== Protein content of human HCT15 colon cancer cells under BSA vehicle [1-269 of 5384] ==

HCT15 is a human colorectal cancer cell line that the study treats as epithelial-like. These cells were given fatty-acid-free bovine serum albumin for 24 h, the carrier used to deliver palmitic acid in the treated samples. Whole-cell lysates were analysed.

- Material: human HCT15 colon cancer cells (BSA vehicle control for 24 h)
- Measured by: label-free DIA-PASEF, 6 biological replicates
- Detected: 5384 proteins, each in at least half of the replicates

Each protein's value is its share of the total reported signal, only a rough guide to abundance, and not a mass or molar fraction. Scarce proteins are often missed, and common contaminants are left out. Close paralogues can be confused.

Histone H2B type 1-K (H2BC12/H2BC12L/H2BC5/…): 16000 ppm; Heat shock protein HSP 90-alpha (HSP90AA1): 13000 ppm; Histone H2A type 2-B (H2AC21): 12000 ppm; Actin, cytoplasmic 1 (ACTB/ACTG1): 12000 ppm; Glyceraldehyde-3-phosphate dehydrogenase (GAPDH): 11000 ppm; Histone H4 (H4C1): 10000 ppm; Beta-actin-like protein 2 (ACTBL2): 10000 ppm; Tubulin alpha-1C chain (TUBA1C): 8800 ppm.
Histone H3-7 (H3-7): 8400 ppm; Endoplasmin (HSP90B1): 8200 ppm; Elongation factor 1-alpha 1 (EEF1A1): 7700 ppm; Tubulin alpha-4A chain (TUBA4A): 7600 ppm; Heat shock protein HSP 90-beta (HSP90AB1): 7400 ppm; Heat shock cognate 71 kDa protein (HSPA8): 6900 ppm; L-lactate dehydrogenase B chain (LDHB): 6800 ppm; L-lactate dehydrogenase A chain (LDHA): 6700 ppm.
14-3-3 protein epsilon (YWHAE): 5700 ppm; Peroxiredoxin-1 (PRDX1): 5700 ppm; Tubulin beta chain (TUBB): 5000 ppm; Histone H1.2 (H1-2/H1-4/H1-3): 5000 ppm; Alpha-enolase (ENO1): 5000 ppm; Pyruvate kinase PKM (PKM): 4900 ppm; Keratin, type II cytoskeletal 8 (KRT8): 4900 ppm; Histone H2A type 1 (H2AC11/H2AC7/H2AC12/…): 4800 ppm.
Endoplasmic reticulum chaperone BiP (HSPA5): 4600 ppm; Tubulin beta-6 chain (TUBB6): 4500 ppm; Neuroblast differentiation-associated protein AHNAK (AHNAK): 4200 ppm; Elongation factor 2 (EEF2): 3900 ppm; Nucleolin (NCL): 3800 ppm; ADP/ATP translocase 3 (SLC25A6): 3400 ppm; Large ribosomal subunit protein uL15 (RPL27A): 3200 ppm; Large ribosomal subunit protein uL23 (RPL23A): 3200 ppm.
Annexin A2 (ANXA2): 3100 ppm; GTP-binding nuclear protein Ran (RAN): 3100 ppm; Peptidyl-prolyl cis-trans isomerase B (PPIB): 3100 ppm; 60 kDa heat shock protein, mitochondrial (HSPD1): 2900 ppm; Small ribosomal subunit protein eS8 (RPS8): 2900 ppm; Small ribosomal subunit protein uS4 (RPS9): 2900 ppm; Large ribosomal subunit protein eL13 (RPL13): 2800 ppm; Heat shock protein 75 kDa, mitochondrial (TRAP1): 2800 ppm.
Eukaryotic initiation factor 4A-I (EIF4A1): 2700 ppm; Fructose-bisphosphate aldolase A (ALDOA): 2700 ppm; Heat shock 70 kDa protein 1A (HSPA1A/HSPA1B): 2700 ppm; Keratin, type I cytoskeletal 18 (KRT18): 2700 ppm; Large ribosomal subunit protein uL4 (RPL4): 2600 ppm; Peptidyl-prolyl cis-trans isomerase A (PPIA): 2600 ppm; Large ribosomal subunit protein eL6 (RPL6): 2500 ppm; Small ribosomal subunit protein uS3 (RPS3): 2500 ppm.
Small ribosomal subunit protein uS13 (RPS18): 2500 ppm; Heterogeneous nuclear ribonucleoprotein A1 (HNRNPA1): 2400 ppm; Small ribosomal subunit protein eS25 (RPS25): 2400 ppm; Peroxiredoxin-2 (PRDX2): 2400 ppm; 14-3-3 protein zeta/delta (YWHAZ): 2400 ppm; Glutathione S-transferase P (GSTP1): 2400 ppm; Ras-related protein Rab-10 (RAB10): 2400 ppm; Large ribosomal subunit protein eL27 (RPL27): 2400 ppm.
Peroxiredoxin-6 (PRDX6): 2300 ppm; Large ribosomal subunit protein uL11 (RPL12): 2300 ppm; Large ribosomal subunit protein uL30 (RPL7): 2200 ppm; Calmodulin-1 (CALM1/CALM2/CALM3): 2200 ppm; Ezrin (EZR): 2200 ppm; Small ribosomal subunit protein uS9 (RPS16): 2100 ppm; Small ribosomal subunit protein eS4, X isoform (RPS4X): 2100 ppm; Small ribosomal subunit protein uS8 (RPS15A): 2100 ppm.
Large ribosomal subunit protein eL18 (RPL18): 2100 ppm; T-complex protein 1 subunit theta (CCT8): 2100 ppm; Small ribosomal subunit protein eS6 (RPS6): 2100 ppm; Nucleophosmin (NPM1): 2000 ppm; Large ribosomal subunit protein uL3 (RPL3): 2000 ppm; Large ribosomal subunit protein uL10 (RPLP0): 2000 ppm; Large ribosomal subunit protein eL19 (RPL19): 2000 ppm; Tubulin beta-3 chain (TUBB3): 2000 ppm.
ATP synthase F(1) complex subunit alpha, mitochondrial (ATP5F1A): 2000 ppm; Transketolase (TKT): 2000 ppm; X-ray repair cross-complementing protein 5 (XRCC5): 1900 ppm; Cofilin-1 (CFL1): 1900 ppm; Nucleoside diphosphate kinase B (NME2): 1900 ppm; Large ribosomal subunit protein uL5 (RPL11): 1900 ppm; Stress-70 protein, mitochondrial (HSPA9): 1900 ppm; Heterogeneous nuclear ribonucleoprotein K (HNRNPK): 1900 ppm.
Large ribosomal subunit protein uL24 (RPL26): 1900 ppm; Heterogeneous nuclear ribonucleoprotein R (HNRNPR): 1800 ppm; Histone H3.1 (H3C1/H3-3A/H3-4/…): 1800 ppm; Large ribosomal subunit protein eL8 (RPL7A): 1800 ppm; Armadillo repeat-containing protein 10 (ARMC10): 1800 ppm; NAD(P)H dehydrogenase [quinone] 1 (NQO1): 1800 ppm; Small ribosomal subunit protein uS2 (RPSA): 1800 ppm; Histone H1.5 (H1-5): 1800 ppm.
10 kDa heat shock protein, mitochondrial (HSPE1): 1600 ppm; Large ribosomal subunit protein P2 (RPLP2): 1600 ppm; Probable ATP-dependent RNA helicase DDX5 (DDX5): 1600 ppm; Protein disulfide-isomerase A3 (PDIA3): 1600 ppm; Small ribosomal subunit protein RACK1 (RACK1): 1600 ppm; Heterogeneous nuclear ribonucleoproteins A2/B1 (HNRNPA2B1): 1600 ppm; T-complex protein 1 subunit gamma (CCT3): 1600 ppm; Complement component 1 Q subcomponent-binding protein, mitochondrial (C1QBP): 1600 ppm.
Protein SET (SET): 1600 ppm; X-ray repair cross-complementing protein 6 (XRCC6): 1600 ppm; Heterogeneous nuclear ribonucleoprotein U (HNRNPU): 1500 ppm; Large ribosomal subunit protein eL14 (RPL14): 1500 ppm; Small ribosomal subunit protein eS1 (RPS3A): 1500 ppm; Heterogeneous nuclear ribonucleoproteins C1/C2 (HNRNPC): 1500 ppm; Large ribosomal subunit protein eL34 (RPL34): 1500 ppm; High mobility group protein B1 (HMGB1): 1500 ppm.
ATP synthase F(1) complex subunit beta, mitochondrial (ATP5F1B): 1400 ppm; Large ribosomal subunit protein eL15 (RPL15): 1400 ppm; Elongation factor 1-gamma (EEF1G): 1400 ppm; Prothymosin alpha (PTMA): 1400 ppm; Large ribosomal subunit protein eL24 (RPL24): 1400 ppm; Tropomyosin alpha-3 chain (TPM3): 1400 ppm; ADP-ribosylation factor 5 (ARF5): 1400 ppm; Small ribosomal subunit protein eS19 (RPS19): 1400 ppm.
Histone H2B type 3-B (H2BC26): 1400 ppm; Small ribosomal subunit protein uS11 (RPS14): 1400 ppm; Eukaryotic initiation factor 4A-III (EIF4A3): 1400 ppm; Chloride intracellular channel protein 1 (CLIC1): 1400 ppm; Large ribosomal subunit protein uL1 (RPL10A): 1300 ppm; Spliceosome RNA helicase DDX39B (DDX39B): 1300 ppm; T-complex protein 1 subunit zeta (CCT6A): 1300 ppm; Large ribosomal subunit protein eL21 (RPL21): 1300 ppm.
T-complex protein 1 subunit alpha (TCP1): 1300 ppm; Small ribosomal subunit protein uS15 (RPS13): 1300 ppm; Nascent polypeptide-associated complex subunit alpha, muscle-specific form (NACA): 1300 ppm; Protein disulfide-isomerase A6 (PDIA6): 1300 ppm; Calreticulin (CALR): 1300 ppm; T-complex protein 1 subunit delta (CCT4): 1300 ppm; Prohibitin 1 (PHB1): 1300 ppm; Heat shock protein beta-1 (HSPB1): 1300 ppm.
Protein disulfide-isomerase (P4HB): 1300 ppm; Solute carrier family 25 member 3 (SLC25A3): 1200 ppm; Heat shock 70 kDa protein 1-like (HSPA1L): 1200 ppm; Large ribosomal subunit protein eL31 (RPL31): 1200 ppm; T-complex protein 1 subunit eta (CCT7): 1200 ppm; Calnexin (CANX): 1200 ppm; Small ribosomal subunit protein uS5 (RPS2): 1200 ppm; Phosphoglycerate kinase 1 (PGK1): 1200 ppm.
Tubulin beta-4A chain (TUBB4A): 1200 ppm; Large ribosomal subunit protein uL29 (RPL35): 1200 ppm; PDZ and LIM domain protein 1 (PDLIM1): 1200 ppm; Polyadenylate-binding protein 1 (PABPC1): 1100 ppm; Small ribosomal subunit protein eS27 (RPS27): 1100 ppm; Filamin-B (FLNB): 1100 ppm; T-complex protein 1 subunit epsilon (CCT5): 1100 ppm; Y-box-binding protein 1 (YBX1): 1100 ppm.
Heterogeneous nuclear ribonucleoprotein A/B (HNRNPAB): 1100 ppm; Small COPII coat GTPase SAR1A (SAR1A): 1100 ppm; Poly(rC)-binding protein 2 (PCBP2): 1100 ppm; Small nuclear ribonucleoprotein-associated proteins B and B' (SNRPB): 1100 ppm; Proliferation-associated protein 2G4 (PA2G4): 1100 ppm; Profilin-1 (PFN1): 1100 ppm; RNA-binding protein FUS (FUS): 1100 ppm; Proliferating cell nuclear antigen (PCNA): 1100 ppm.
Transaldolase (TALDO1): 1100 ppm; Nucleosome assembly protein 1-like 4 (NAP1L4): 1100 ppm; Large ribosomal subunit protein eL22 (RPL22): 1100 ppm; Large ribosomal subunit protein eL38 (RPL38): 1100 ppm; Glucose-6-phosphate isomerase (GPI): 1100 ppm; Heterogeneous nuclear ribonucleoprotein H (HNRNPH1): 1100 ppm; Large ribosomal subunit protein eL33 (RPL35A): 1000 ppm; Serine/arginine-rich splicing factor 3 (SRSF3): 1000 ppm.
Malate dehydrogenase, cytoplasmic (MDH1): 1000 ppm; ADP-ribosylation factor 1 (ARF1): 1000 ppm; Heterogeneous nuclear ribonucleoprotein D0 (HNRNPD): 1000 ppm; Alpha-actinin-4 (ACTN4): 1000 ppm; Hsc70-interacting protein (ST13): 1000 ppm; Bifunctional phosphoribosylaminoimidazole carboxylase/phosphoribosylaminoimidazole succinocarboxamide synthetase (PAICS): 1000 ppm; Putative heat shock protein HSP 90-beta 2 (HSP90AB2P): 1000 ppm; Protein disulfide-isomerase A4 (PDIA4): 1000 ppm.
Large ribosomal subunit protein uL22 (RPL17): 1000 ppm; Nucleosome assembly protein 1-like 1 (NAP1L1): 990 ppm; Serine/arginine-rich splicing factor 6 (SRSF6): 990 ppm; Lupus La protein (SSB): 980 ppm; Large ribosomal subunit protein uL13 (RPL13A): 980 ppm; Elongation factor 1-delta (EEF1D): 980 ppm; Polypyrimidine tract-binding protein 1 (PTBP1): 970 ppm; Calpain-1 catalytic subunit (CAPN1): 970 ppm.
Stress-induced-phosphoprotein 1 (STIP1): 970 ppm; Proteasome subunit alpha type-1 (PSMA1): 960 ppm; Small ribosomal subunit protein uS17 (RPS11): 960 ppm; Acidic leucine-rich nuclear phosphoprotein 32 family member B (ANP32B): 960 ppm; Phosphoglycerate mutase 1 (PGAM1): 950 ppm; Proteasome subunit alpha type-7 (PSMA7): 950 ppm; Protein DEK (DEK): 950 ppm; Ubiquitin-ribosomal protein eS31 fusion protein (RPS27A): 950 ppm.
14-3-3 protein eta (YWHAH): 950 ppm; Eukaryotic translation initiation factor 5A-1 (EIF5A): 950 ppm; Malate dehydrogenase, mitochondrial (MDH2): 950 ppm; Large ribosomal subunit protein eL36 (RPL36): 940 ppm; Non-selective voltage-gated ion channel VDAC1 (VDAC1): 940 ppm; Serine/arginine-rich splicing factor 8 (SRSF8): 930 ppm; Small ribosomal subunit protein uS10 (RPS20): 930 ppm; Dolichyl-diphosphooligosaccharide--protein glycosyltransferase 48 kDa subunit (DDOST): 930 ppm.
La-related protein 1 (LARP1): 930 ppm; Polyadenylate-binding protein 4 (PABPC4): 920 ppm; Triosephosphate isomerase (TPI1): 920 ppm; Keratin, type I cytoskeletal 19 (KRT19): 910 ppm; Small nuclear ribonucleoprotein Sm D3 (SNRPD3): 900 ppm; Nucleolar RNA helicase 2 (DDX21): 900 ppm; Large ribosomal subunit protein uL18 (RPL5): 900 ppm; Filamin-A (FLNA): 890 ppm.
Transitional endoplasmic reticulum ATPase (VCP): 890 ppm; Poly(rC)-binding protein 1 (PCBP1): 890 ppm; Adenylyl cyclase-associated protein 1 (CAP1): 890 ppm; Small ribosomal subunit protein eS24 (RPS24): 890 ppm; Heterogeneous nuclear ribonucleoprotein Q (SYNCRIP): 880 ppm; Obg-like ATPase 1 (OLA1): 880 ppm; Elongation factor 1-beta (EEF1B2): 880 ppm; Small ribosomal subunit protein eS7 (RPS7): 870 ppm.
Prohibitin-2 (PHB2): 860 ppm; Exportin-2 (CSE1L): 840 ppm; Heterogeneous nuclear ribonucleoprotein M (HNRNPM): 840 ppm; Ubiquitin-like FUBI-ribosomal protein eS30 fusion protein (FAU): 830 ppm; WD repeat and HMG-box DNA-binding protein 1 (WDHD1): 820 ppm; T-complex protein 1 subunit beta (CCT2): 820 ppm; Clathrin heavy chain 1 (CLTC): 820 ppm; Vinculin (VCL): 810 ppm.
KH domain-containing, RNA-binding, signal transduction-associated protein 1 (KHDRBS1): 790 ppm; Thioredoxin-dependent peroxide reductase, mitochondrial (PRDX3): 790 ppm; Serine/arginine-rich splicing factor 1 (SRSF1): 780 ppm; Non-selective voltage-gated ion channel VDAC2 (VDAC2): 780 ppm; Rho GDP-dissociation inhibitor 1 (ARHGDIA): 770 ppm; Splicing factor, proline- and glutamine-rich (SFPQ): 760 ppm; Tyrosine-protein kinase Lyn (LYN): 760 ppm; Y-box-binding protein 3 (YBX3): 760 ppm.
Proteasome activator complex subunit 1 (PSME1): 760 ppm; Serpin H1 (SERPINH1): 760 ppm; Inorganic pyrophosphatase (PPA1): 760 ppm; F-actin-capping protein subunit alpha-1 (CAPZA1): 750 ppm; Glucosidase 2 subunit beta (PRKCSH): 750 ppm; Fatty acid synthase (FASN): 740 ppm; Leucine-rich PPR motif-containing protein, mitochondrial (LRPPRC): 740 ppm; Histone-binding protein RBBP7 (RBBP7): 730 ppm.
Sodium/potassium-transporting ATPase subunit alpha-1 (ATP1A1): 730 ppm; Eukaryotic translation initiation factor 3 subunit C (EIF3C): 730 ppm; ATP-citrate synthase (ACLY): 710 ppm; Small ribosomal subunit protein eS10 (RPS10): 710 ppm; SERPINE1 mRNA-binding protein 1 (SERBP1): 700 ppm; Elongation factor Tu, mitochondrial (TUFM): 700 ppm; Large ribosomal subunit protein uL6 (RPL9): 700 ppm; Annexin A5 (ANXA5): 700 ppm.
Epithelial cell adhesion molecule (EPCAM): 690 ppm; Large ribosomal subunit protein eL32 (RPL32): 690 ppm; Importin subunit beta-1 (KPNB1): 690 ppm; Calcyclin-binding protein (CACYBP): 690 ppm; Dolichyl-diphosphooligosaccharide--protein glycosyltransferase subunit 1 (RPN1): 690 ppm; Heat shock protein 105 kDa (HSPH1): 680 ppm; Heterogeneous nuclear ribonucleoprotein A3 (HNRNPA3): 680 ppm; Transferrin receptor protein 1 (TFRC): 680 ppm.
Large ribosomal subunit protein uL2 (RPL8): 680 ppm; 6-phosphogluconate dehydrogenase, decarboxylating (PGD): 670 ppm; Glutamyl-tRNA(Gln) amidotransferase subunit A, mitochondrial (QRSL1): 670 ppm; Ran-specific GTPase-activating protein (RANBP1): 670 ppm; Small ribosomal subunit protein eS26 (RPS26): 660 ppm; ADP-ribosylation factor 4 (ARF4): 660 ppm; Small ribosomal subunit protein eS12 (RPS12): 660 ppm; Ubiquitin-like modifier-activating enzyme 1 (UBA1): 660 ppm.
Peptidyl-prolyl cis-trans isomerase FKBP4 (FKBP4): 650 ppm; Heat shock 70 kDa protein 4 (HSPA4): 650 ppm; ATP-dependent RNA helicase A (DHX9): 650 ppm; Probable ATP-dependent RNA helicase DDX17 (DDX17): 650 ppm; Poly [ADP-ribose] polymerase 1 (PARP1): 650 ppm; Pterin-4-alpha-carbinolamine dehydratase (PCBD1): 650 ppm; Transcription intermediary factor 1-beta (TRIM28): 640 ppm; ATP-dependent DNA helicase Q1 (RECQL): 640 ppm.
Cytochrome c oxidase subunit 2 (MT-CO2): 640 ppm; Prelamin-A/C (LMNA): 640 ppm; Probable ATP-dependent RNA helicase DDX23 (DDX23): 640 ppm; Puromycin-sensitive aminopeptidase (NPEPPS): 630 ppm; Protein arginine N-methyltransferase 1 (PRMT1): 630 ppm.

Histones, chaperones, cytoskeletal proteins and glycolytic enzymes such as GAPDH, LDHA, LDHB, ENO1 and PKM dominate the most abundant proteins. Keratins 8 and 18, typical of simple epithelia like the colonic lining, are also among the abundant proteins.